== Mus musculus Gm45194 Predicted gene 45194 ==

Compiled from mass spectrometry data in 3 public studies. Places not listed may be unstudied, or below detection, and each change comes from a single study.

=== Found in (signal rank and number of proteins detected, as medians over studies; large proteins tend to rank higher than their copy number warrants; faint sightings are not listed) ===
brain [no. 4900 of 8300 (1 study)]

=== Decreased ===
postnatal day 5 vs day 2 — oocytes isolated from mouse ovaries — 2.7x (n=6)
Stra8-Cre Rnu11 (U11 snRNA) knockout vs control — testes of postnatal day 14 mice — 1.6x (n=3)